# Methionine aminopeptidase 2 (metap2b), Danio rerio

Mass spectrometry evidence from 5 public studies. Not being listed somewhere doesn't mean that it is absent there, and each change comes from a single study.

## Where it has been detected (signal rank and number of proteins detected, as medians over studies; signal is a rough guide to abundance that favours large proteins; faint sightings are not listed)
  PAC2 cells: no. 1600 of 6400 (1 study)
  testis: no. 660 of 1100 (1 study)
  larval trunk: no. 2300 of 5700 (1 study)
  larva: no. 2700 of 6000 (1 study)
  sperm: no. 2700 of 4700 (1 study)